Polar metabolites in human K562 cells without folic acid versus 2000 nM folic acid

K562 human leukaemia cells, which share features with red-cell precursors, were grown for 48 hours in RPMI lacking folic acid or containing 2000 nM. Polar metabolites were then profiled by LC-MS. Folates carry one-carbon units for purine and thymidylate synthesis, and tetrahydrofolate accepts one from serine as it is converted to glycine. Cells may still hold some folate taken up before the medium change.

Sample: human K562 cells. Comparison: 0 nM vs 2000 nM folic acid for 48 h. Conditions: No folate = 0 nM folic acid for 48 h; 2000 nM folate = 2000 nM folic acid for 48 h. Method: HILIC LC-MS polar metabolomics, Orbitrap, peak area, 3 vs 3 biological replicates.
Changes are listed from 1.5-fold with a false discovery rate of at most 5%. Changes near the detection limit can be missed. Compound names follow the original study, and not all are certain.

Of 132 compounds compared, 7 were higher and 13 lower in “No folate” than in “2000 nM folate”.

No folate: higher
compound	fold
AICAR	20-fold
Glycineamide ribonucleotide	13-fold
Ribose 1-phosphate	3.8-fold
Serine	2.7-fold
IMP	2.3-fold
Lysine	1.9-fold
Histidine	1.8-fold

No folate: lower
molecule	fold
Inosine	3.3-fold
Cytidine	2.9-fold
Glycerophosphocholine	2.2-fold
Orotic acid	2.2-fold
Sorbitol	2.1-fold
Guanosine	1.9-fold
Carbamoylaspartic acid	1.9-fold
Guanine	1.8-fold
Glycerol 3-phosphate	1.8-fold
Glycine	1.8-fold
Lactic acid	1.7-fold
2-Oxoglutaric acid	1.5-fold
dATP	1.5-fold

AICAR rises about 20-fold and glycinamide ribonucleotide about 13-fold. Serine is higher and glycine lower. Early pyrimidine precursors, carbamoylaspartic acid and orotic acid, are reduced.